== METTL26 (Methyltransferase-like 26), Sus scrofa [A0A287AH69] ==

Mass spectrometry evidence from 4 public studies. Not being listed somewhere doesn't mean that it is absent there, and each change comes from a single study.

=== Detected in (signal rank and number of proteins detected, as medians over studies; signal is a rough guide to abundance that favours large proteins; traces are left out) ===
* IPEC-J2 cells (Sus scrofa with Salmonella enterica)	no. 820 of 2100 (1 study)
* IPEC-J2 cells	no. 940 of 2000 (1 study)
* pancreatic ductal organoids	no. 2100 of 8300 (1 study)
* pancreas	no. 1900 of 6900 (1 study)
* pituitary gland	no. 4400 of 6400 (1 study)